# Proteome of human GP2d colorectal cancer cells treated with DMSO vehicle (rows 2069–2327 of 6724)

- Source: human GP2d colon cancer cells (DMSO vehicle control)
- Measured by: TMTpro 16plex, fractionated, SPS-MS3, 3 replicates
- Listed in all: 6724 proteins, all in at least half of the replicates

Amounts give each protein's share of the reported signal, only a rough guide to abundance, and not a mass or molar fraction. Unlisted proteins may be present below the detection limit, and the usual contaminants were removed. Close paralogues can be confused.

Monoacylglycerol lipase ABHD6 (ABHD6): 99 ppm; Chitinase domain-containing protein 1 (CHID1): 99 ppm; Small ribosomal subunit protein mS23 (MRPS23): 99 ppm; Translation initiation factor eIF2B subunit beta (EIF2B2): 99 ppm; Zinc finger CCCH domain-containing protein 7A (ZC3H7A): 99 ppm; Selenide, water dikinase 1 (SEPHS1): 99 ppm; Proteasome assembly chaperone 3 (PSMG3): 99 ppm; Proteasome subunit beta type-4 (PSMB4): 99 ppm; Plasma alpha-L-fucosidase (FUCA2): 99 ppm; Cytochrome P450 2S1 (CYP2S1): 99 ppm; L-xylulose reductase (DCXR): 99 ppm; Heterogeneous nuclear ribonucleoprotein L-like (HNRNPLL): 98 ppm; UDP-N-acetylglucosamine--peptide N-acetylglucosaminyltransferase 110 kDa subunit (OGT): 98 ppm; Adenosine 5'-monophosphoramidase HINT1 (HINT1): 98 ppm; Electrogenic aspartate/glutamate antiporter SLC25A12, mitochondrial (SLC25A12): 98 ppm; Protein LSM14 homolog A (LSM14A): 98 ppm; Tumor protein D53 (TPD52L1): 98 ppm; Nucleolar protein 6 (NOL6): 98 ppm; E3 ubiquitin-protein ligase RBBP6 (RBBP6): 98 ppm; SWI/SNF-related matrix-associated actin-dependent regulator of chromatin subfamily D member 2 (SMARCD2): 98 ppm; Cyclin-T1 (CCNT1): 98 ppm; RNA 3'-terminal phosphate cyclase-like protein (RCL1): 97 ppm; Endoribonuclease Dicer (DICER1): 97 ppm; Nucleoporin NUP188 (NUP188): 97 ppm.
Protein CDV3 homolog (CDV3): 97 ppm; Ribosomal oxygenase 2 (RIOX2): 97 ppm; Serine hydroxymethyltransferase, cytosolic (SHMT1): 97 ppm; Gamma-glutamylcyclotransferase (GGCT): 97 ppm; Kinesin-like protein KIFC1 (KIFC1): 97 ppm; ADP-ribosylation factor GTPase-activating protein 2 (ARFGAP2): 97 ppm; Translation initiation factor IF-3, mitochondrial (MTIF3): 96 ppm; Anaphase-promoting complex subunit 5 (ANAPC5): 96 ppm; Pseudouridylate synthase RPUSD2 (RPUSD2): 96 ppm; DNA polymerase beta (POLB): 96 ppm; WD repeat-containing protein 89 (WDR89): 96 ppm; Ubiquitin-conjugating enzyme E2 L3 (UBE2L3/UBE2L5): 96 ppm; ADP-ribosylation factor-binding protein GGA1 (GGA1): 96 ppm; WD repeat-containing protein 43 (WDR43): 96 ppm; Mitochondrial antiviral-signaling protein (MAVS): 96 ppm; Heterogeneous nuclear ribonucleoprotein H3 (HNRNPH3): 96 ppm; Tumor necrosis factor receptor superfamily member 6 (FAS): 96 ppm; Pre-mRNA-processing factor 17 (CDC40): 96 ppm; Ubiquitin-like protein 4A (UBL4A): 96 ppm; BAG family molecular chaperone regulator 2 (BAG2): 96 ppm; Dehydrogenase/reductase SDR family member 7B (DHRS7B): 96 ppm; Phosphatidylinositol-3-phosphatase SAC1 (SACM1L): 96 ppm; Large ribosomal subunit protein mL65 (MRPS30): 96 ppm; Gamma-tubulin complex component 3 (TUBGCP3): 96 ppm.
Protein arginine N-methyltransferase 3 (PRMT3): 96 ppm; WD repeat-containing protein 26 (WDR26): 96 ppm; BRO1 domain-containing protein BROX (BROX): 96 ppm; Enhancer of rudimentary homolog (ERH): 95 ppm; Haloacid dehalogenase-like hydrolase domain-containing 5 (HDHD5): 95 ppm; Heme A synthase COX15 (COX15): 95 ppm; Fas apoptotic inhibitory molecule 1 (FAIM): 95 ppm; Serine/threonine-protein phosphatase 2A 56 kDa regulatory subunit alpha isoform (PPP2R5A): 95 ppm; NADH dehydrogenase [ubiquinone] 1 alpha subcomplex subunit 13 (NDUFA13): 95 ppm; Protein PAXX (PAXX): 95 ppm; C-terminal-binding protein 1 (CTBP1): 95 ppm; Haloacid dehalogenase-like hydrolase domain-containing protein 3 (HDHD3): 95 ppm; Ankyrin repeat domain-containing protein 17 (ANKRD17): 95 ppm; Serum response factor-binding protein 1 (SRFBP1): 95 ppm; Adenine phosphoribosyltransferase (APRT): 95 ppm; Pseudouridylate synthase TRUB1 (TRUB1): 95 ppm; Calpain-5 (CAPN5): 94 ppm; ATP-binding cassette sub-family B member 10, mitochondrial (ABCB10): 94 ppm; Syntaxin-18 (STX18): 94 ppm; COP9 signalosome complex subunit 3 (COPS3): 94 ppm; Biotin--protein ligase (HLCS): 94 ppm; U1 small nuclear ribonucleoprotein A (SNRPA): 94 ppm; ADP-ribosylation factor-like protein 1 (ARL1): 94 ppm; Multifunctional methyltransferase subunit TRM112-like protein (TRMT112): 94 ppm.
Transcriptional regulator QRICH1 (QRICH1): 94 ppm; Ankyrin repeat and LEM domain-containing protein 2 (ANKLE2): 94 ppm; Epidermal growth factor receptor substrate 15 (EPS15): 94 ppm; ADP/ATP translocase 2 (SLC25A5): 94 ppm; Fructosamine-3-kinase (FN3K): 93 ppm; Cytoplasmic 60S subunit biogenesis factor ZNF622 (ZNF622): 93 ppm; Utrophin (UTRN): 93 ppm; HLA class I histocompatibility antigen, A alpha chain (HLA-A): 93 ppm; Secernin-1 (SCRN1): 93 ppm; Unconventional myosin-IXb (MYO9B): 93 ppm; Regulator of microtubule dynamics protein 1 (RMDN1): 93 ppm; Adrenodoxin, mitochondrial (FDX1): 93 ppm; Kinesin-like protein KIF23 (KIF23): 93 ppm; Nucleoporin p58/p45 (NUP58): 93 ppm; Ethanolamine-phosphate cytidylyltransferase (PCYT2): 93 ppm; Splicing factor 1 (SF1): 93 ppm; Ubiquinone biosynthesis protein COQ9, mitochondrial (COQ9): 93 ppm; Protein SCO1 homolog, mitochondrial (SCO1): 93 ppm; ATP synthase peripheral stalk subunit d, mitochondrial (ATP5PD): 93 ppm; Centrosomal protein 43 (CEP43): 93 ppm; Negative elongation factor A (NELFA): 93 ppm; Ras-related protein Rab-32 (RAB32): 93 ppm; DENN domain-containing protein 10 (DENND10/DENND10P1): 93 ppm; Coatomer subunit epsilon (COPE): 92 ppm.
Receptor expression-enhancing protein 4 (REEP4): 92 ppm; Condensin complex subunit 2 (NCAPH): 92 ppm; Echinoderm microtubule-associated protein-like 2 (EML2): 92 ppm; Probable E3 ubiquitin-protein ligase HERC4 (HERC4): 92 ppm; Leucine-rich repeat-containing protein 1 (LRRC1): 92 ppm; Small ribosomal subunit protein uS2m (MRPS2): 92 ppm; BAG family molecular chaperone regulator 3 (BAG3): 92 ppm; Thiol S-methyltransferase TMT1A (TMT1A): 92 ppm; GDP-fucose protein O-fucosyltransferase 1 (POFUT1): 92 ppm; PEST proteolytic signal-containing nuclear protein (PCNP): 92 ppm; Isocitrate dehydrogenase [NAD] subunit gamma, mitochondrial (IDH3G): 92 ppm; Protein disulfide-isomerase A4 (PDIA4): 92 ppm; Retinol dehydrogenase 13 (RDH13): 92 ppm; Actin-like protein 6A (ACTL6A): 92 ppm; Nucleoporin Nup43 (NUP43): 91 ppm; Pogo transposable element with ZNF domain (POGZ): 91 ppm; Anillin (ANLN): 91 ppm; RNA-binding protein NOB1 (NOB1): 91 ppm; Selenocysteine-specific elongation factor (EEFSEC): 91 ppm; Integrin alpha-V (ITGAV): 91 ppm; 3-oxoacyl-[acyl-carrier-protein] synthase, mitochondrial (OXSM): 91 ppm; Chromodomain-helicase-DNA-binding protein 1 (CHD1): 91 ppm; Sorbin and SH3 domain-containing protein 2 (SORBS2): 91 ppm; Peptidyl-prolyl cis-trans isomerase FKBP9 (FKBP9): 91 ppm.
COP9 signalosome complex subunit 6 (COPS6): 91 ppm; NADH dehydrogenase [ubiquinone] iron-sulfur protein 8, mitochondrial (NDUFS8): 91 ppm; Ubiquitin carboxyl-terminal hydrolase MINDY-3 (MINDY3): 91 ppm; Suppressor of tumorigenicity 14 protein (ST14): 91 ppm; Protein-lysine N-trimethyltransferase SMYD5 (SMYD5): 91 ppm; UBX domain-containing protein 7 (UBXN7): 90 ppm; Rho guanine nucleotide exchange factor 12 (ARHGEF12): 90 ppm; Dynein light chain roadblock-type 1 (DYNLRB1): 90 ppm; Torsin-1A (TOR1A): 90 ppm; InaD-like protein (PATJ): 90 ppm; Large ribosomal subunit protein mL43 (MRPL43): 90 ppm; Transmembrane 9 superfamily member 3 (TM9SF3): 90 ppm; Endothelial protein C receptor (PROCR): 90 ppm; Alpha-1,3/1,6-mannosyltransferase ALG2 (ALG2): 90 ppm; Thiol S-methyltransferase TMT1B (TMT1B): 90 ppm; Sorcin (SRI): 90 ppm; DDB1- and CUL4-associated factor 7 (DCAF7): 90 ppm; Acyl-coenzyme A thioesterase 11 (ACOT11): 90 ppm; Guanine nucleotide-binding protein G(i) subunit alpha-3 (GNAI3): 90 ppm; Origin recognition complex subunit 3 (ORC3): 90 ppm; Lysosomal alpha-mannosidase (MAN2B1): 90 ppm; Tyrosine-protein kinase Yes (YES1): 90 ppm; NADH dehydrogenase [ubiquinone] 1 alpha subcomplex subunit 6 (NDUFA6): 90 ppm; Vesicle-associated membrane protein-associated protein A (VAPA): 90 ppm.
Ubiquitin-protein ligase E3C (UBE3C): 90 ppm; m-AAA protease-interacting protein 1, mitochondrial (MAIP1): 89 ppm; Peptidyl-prolyl cis-trans isomerase E (PPIE): 89 ppm; Mediator of RNA polymerase II transcription subunit 14 (MED14): 89 ppm; Coilin (COIL): 89 ppm; Cleavage stimulation factor subunit 1 (CSTF1): 89 ppm; Protein DPCD (DPCD): 89 ppm; ATPase family gene 2 protein homolog B (AFG2B): 89 ppm; Hydroxymethylglutaryl-CoA synthase, cytoplasmic (HMGCS1): 89 ppm; Eukaryotic translation initiation factor 4 gamma 3 (EIF4G3): 89 ppm; Dedicator of cytokinesis protein 9 (DOCK9): 89 ppm; Alpha-adducin (ADD1): 89 ppm; Proline-rich protein PRCC (PRCC): 89 ppm; Ubiquitin conjugation factor E4 A (UBE4A): 89 ppm; Intraflagellar transport protein 27 homolog (IFT27): 89 ppm; Ras-related protein Ral-B (RALB): 89 ppm; Set1/Ash2 histone methyltransferase complex subunit ASH2 (ASH2L): 89 ppm; Vacuolar protein sorting-associated protein 33A (VPS33A): 89 ppm; Rho GTPase-activating protein 17 (ARHGAP17): 88 ppm; Uncharacterized protein C11orf98 (C11orf98): 88 ppm; GPN-loop GTPase 2 (GPN2): 88 ppm; ADP-ribosylation factor-like protein 3 (ARL3): 88 ppm; Serine palmitoyltransferase 1 (SPTLC1): 88 ppm; NADH dehydrogenase [ubiquinone] 1 beta subcomplex subunit 6 (NDUFB6): 88 ppm.
Eukaryotic translation initiation factor 4E type 2 (EIF4E2): 88 ppm; TNF receptor-associated factor 2 (TRAF2): 88 ppm; Calcium/calmodulin-dependent protein kinase type II subunit delta (CAMK2D): 88 ppm; Neutral amino acid transporter B(0) (SLC1A5): 88 ppm; Proton-coupled zinc antiporter SLC30A1 (SLC30A1): 88 ppm; DENN domain-containing protein 4C (DENND4C): 88 ppm; Sideroflexin-4 (SFXN4): 88 ppm; Transforming acidic coiled-coil-containing protein 1 (TACC1): 88 ppm; Cold-inducible RNA-binding protein (CIRBP): 88 ppm; Protein LZIC (LZIC): 88 ppm; Sorting nexin-3 (SNX3): 88 ppm; Guanine deaminase (GDA): 88 ppm; OTU domain-containing protein 4 (OTUD4): 88 ppm; Nuclear factor NF-kappa-B p105 subunit (NFKB1): 88 ppm; WD repeat-containing protein 46 (WDR46): 88 ppm; Ataxin-2 (ATXN2): 88 ppm; Liprin-alpha-1 (PPFIA1): 88 ppm; Squalene synthase (FDFT1): 88 ppm; Formin-binding protein 1-like (FNBP1L): 88 ppm; [Pyruvate dehydrogenase [acetyl-transferring]]-phosphatase 1, mitochondrial (PDP1): 88 ppm; A-kinase anchor protein 13 (AKAP13): 88 ppm; Leukocyte surface antigen CD47 (CD47): 87 ppm; GTPase Era, mitochondrial (ERAL1): 87 ppm; 1,4-alpha-glucan-branching enzyme (GBE1): 87 ppm.
V-type proton ATPase 116 kDa subunit a 1 (ATP6V0A1): 87 ppm; Coatomer subunit zeta-1 (COPZ1): 87 ppm; N(6)-adenosine-methyltransferase catalytic subunit METTL3 (METTL3): 87 ppm; Protein FAM98B (FAM98B): 87 ppm; Exocyst complex component 3 (EXOC3): 87 ppm; Probable ATP-dependent RNA helicase DDX52 (DDX52): 87 ppm; Delta(14)-sterol reductase LBR (LBR): 87 ppm; Cyclin-dependent kinase 12 (CDK12): 87 ppm; TRIO and F-actin-binding protein (TRIOBP): 87 ppm; Kinesin-like protein KIF2C (KIF2C): 87 ppm; Mitochondrial 2-oxoglutarate/malate carrier protein (SLC25A11): 87 ppm; Retinoid-inducible serine carboxypeptidase (SCPEP1): 86 ppm; ATP-binding cassette sub-family F member 1 (ABCF1): 86 ppm; Succinate-semialdehyde dehydrogenase, mitochondrial (ALDH5A1): 86 ppm; Citramalyl-CoA lyase, mitochondrial (CLYBL): 86 ppm; DnaJ homolog subfamily A member 3, mitochondrial (DNAJA3): 86 ppm; DNA polymerase delta catalytic subunit (POLD1): 86 ppm; Low molecular weight phosphotyrosine protein phosphatase (ACP1): 86 ppm; Cell division cycle protein 23 homolog (CDC23): 86 ppm; eEF1A lysine and N-terminal methyltransferase (METTL13): 86 ppm; Neudesin (NENF): 86 ppm; Mitochondrial chaperone BCS1 (BCS1L): 86 ppm; REST corepressor 1 (RCOR1): 86 ppm; Serine protease HTRA2, mitochondrial (HTRA2): 86 ppm.
Beta-mannosidase (MANBA): 86 ppm; Small ribosomal subunit protein mS31 (MRPS31): 86 ppm; SH3 domain-containing protein 19 (SH3D19): 85 ppm; Zinc finger protein ZPR1 (ZPR1): 85 ppm; SWI/SNF-related matrix-associated actin-dependent regulator of chromatin subfamily A member 4 (SMARCA4): 85 ppm; THO complex subunit 3 (THOC3): 85 ppm; Pre-mRNA 3'-end-processing factor FIP1 (FIP1L1): 85 ppm; Charged multivesicular body protein 2a (CHMP2A): 85 ppm; Thioredoxin domain-containing protein 17 (TXNDC17): 85 ppm; HBS1-like protein (HBS1L): 85 ppm; eIF-2-alpha kinase GCN2 (EIF2AK4): 85 ppm; Integrin-linked kinase-associated serine/threonine phosphatase 2C (ILKAP): 85 ppm; Epsin-1 (EPN1): 85 ppm; Receptor expression-enhancing protein 5 (REEP5): 85 ppm; Delta-1-pyrroline-5-carboxylate dehydrogenase, mitochondrial (ALDH4A1): 85 ppm; Ribosome quality control complex subunit TCF25 (TCF25): 85 ppm; Guanine nucleotide-binding protein G(I)/G(S)/G(T) subunit beta-2 (GNB2): 85 ppm; 5'-3' exoribonuclease 1 (XRN1): 85 ppm; CCA tRNA nucleotidyltransferase 1, mitochondrial (TRNT1): 85 ppm; Growth hormone-inducible transmembrane protein (GHITM): 85 ppm; L-aminoadipate-semialdehyde dehydrogenase-phosphopantetheinyl transferase (AASDHPPT): 84 ppm; Peptidyl-prolyl cis-trans isomerase-like 4 (PPIL4): 84 ppm; Ribosomal protein eS27-like (RPS27L): 84 ppm; Glycine cleavage system H protein, mitochondrial (GCSH): 84 ppm.
AP-1 complex subunit gamma-like 2 (AP1G2): 84 ppm; Vacuolar protein-sorting-associated protein 36 (VPS36): 84 ppm; SRA stem-loop-interacting RNA-binding protein, mitochondrial (SLIRP): 84 ppm; Telomere length regulation protein TEL2 homolog (TELO2): 84 ppm; TIP41-like protein (TIPRL): 84 ppm; Replication factor C subunit 3 (RFC3): 84 ppm; Interferon-inducible double-stranded RNA-dependent protein kinase activator A (PRKRA): 84 ppm; Chaperone Ric-8A (RIC8A): 84 ppm; Transportin-2 (TNPO2): 84 ppm; Cyclin-dependent kinase 4 (CDK4): 84 ppm; Peroxisomal targeting signal 1 receptor (PEX5): 84 ppm; Nitric oxide-associated protein 1 (NOA1): 84 ppm; Zinc finger CCCH domain-containing protein 11A (ZC3H11A): 84 ppm; Cytochrome b-c1 complex subunit Rieske, mitochondrial (UQCRFS1/UQCRFS1P1): 83 ppm; Galactokinase (GALK1): 83 ppm; Transcription factor p65 (RELA): 83 ppm; UDP-N-acetylhexosamine pyrophosphorylase-like protein 1 (UAP1L1): 83 ppm; Corrinoid adenosyltransferase MMAB (MMAB): 83 ppm; Serine/threonine/tyrosine-interacting-like protein 2 (STYXL2): 83 ppm.